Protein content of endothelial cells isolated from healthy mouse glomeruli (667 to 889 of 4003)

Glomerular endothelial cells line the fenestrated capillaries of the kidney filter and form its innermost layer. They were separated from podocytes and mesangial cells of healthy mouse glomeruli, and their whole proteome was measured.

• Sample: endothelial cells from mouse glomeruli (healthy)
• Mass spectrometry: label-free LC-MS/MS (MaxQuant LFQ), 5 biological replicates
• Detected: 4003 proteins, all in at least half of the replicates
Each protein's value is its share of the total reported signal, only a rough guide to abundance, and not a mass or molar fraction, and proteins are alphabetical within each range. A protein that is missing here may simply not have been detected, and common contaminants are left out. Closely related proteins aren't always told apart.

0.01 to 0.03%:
• Acad9
• Acadm
• Acly
• Acsf2
• Ada
• Adam10
• Adgrf5
• Ago2
• Aifm1
• Ak3
• Aldh3a2
• Aldh9a1
• Ano6
• Anp32b
• Apex1
• Appl1
• Arf4
• Arf5
• Arhgef12
• Arl6ip5
• Arpc5
• As3mt
• Atp1b1
• Atp5pd
• Baz1b
• Bcap31
• C1qbp
• Calcrl
• Cast
• Cav2
• Cd151
• Cd47
• Cd9
• Cdc5l
• Cds2
• Cemip2
• Chchd3
• Clint1
• Clip1
• Cmpk2
• Cndp2
• Col4a5
• Col6a1
• Col6a3
• Copg1
• Coro2b
• Crk
• Cyb5a
• Cyb5b
• Cyc1
• Dars1
• Dcps
• Ddx23
• Dkc1
• Dock1
• Dync1i2
• Dync1li1
• Dynll2
• Eef1b
• Eif2s1
• Eif3b
• Eif3l
• Eif4a2
• Eif4h
• Enpep
• Eps15l1
• Erap1
• Erlin2
• Esam
• Esd
• Fhl1
• Fkbp4
• Flii
• Flot1
• Fmo5
• Fscn1
• Fxr1
• Gcc2
• Gnas
• Hdac1
• Hdgfl3
• Hmga1
• Hnrnpab
• Hnrnpll
• Hpcal1
• Hsd17b10
• Hsd17b4
• Hspa12a
• Iars2
• Icam1
• Idh3b
• Ilf2
• Impa1
• Itpr1
• Itsn2
• Kars1
• Lgals9
• Lims1
• Lman2
• Lonp1
• Lpcat1
• Lrpprc
• Lrrc59
• Luzp1
• M6pr
• Man2a1
• Mlec
• Mprip
• Mta2
• Mtco2
• Mthfd1l
• Myl12b
• Myo1e
• Myof
• Nampt
• Napa
• Ndrg1
• Ndufv1
• Ndufv3
• Nes
• Nsfl1c
• Nt5e
• Nup155
• Nup205
• Nup93
• Opa1
• Ostf1
• Pak2
• Pald1
• Palmd
• Parp1
• Pcbp2
• Pds5a
• Pebp1
• Pgd
• Pip4k2a
• Polr2a
• Por
• Ppm1f
• Prdx6
• Prkacb
• Prkar2a
• Psip1
• Psma1
• Psma5
• Psma6
• Psmc2
• Psmd1
• Psmd2
• Psmd3
• Psmd6
• Psme1
• Ptbp3
• Ptges3
• Pygb
• Pygm
• Rad21
• Ralb
• Raph1
• Rbm14
• Rbm25
• Rbm39
• Ripor1
• Rock1
• Rpl19
• Rpl21
• Rpl22
• Rpl24
• Rpl26
• Rpl35a
• Rpl36
• Rplp2
• Rps26
• Rtn1
• Ruvbl2
• Sae1
• Samm50
• Sarnp
• Sbds
• Sec61a1
• Septin8
• Serbp1
• Slc25a11
• Slc25a24
• Snap23
• Sncg
• Snrnp40
• Snrpd1
• Snrpd3
• Sntb2
• Snx1
• Sod2
• Sorbs2
• Sp100
• Spag9
• Stat3
• Stt3a
• Suclg1
• Sumo2
• Supt16h
• Svil
• Tm9sf2
• Tm9sf3
• Tmem43
• Tmx3
• Tomm70
• Tpm1
• Tra2b
• Twf1
• Twf2
• Uaca
• Ube2n
• Ubtf
• Upf1
• Uqcrfs1
• Usp5
• Vapa
• Vps29
• Vwa8
• Wasf2
• Wdfy1
• Yes1
• Znf22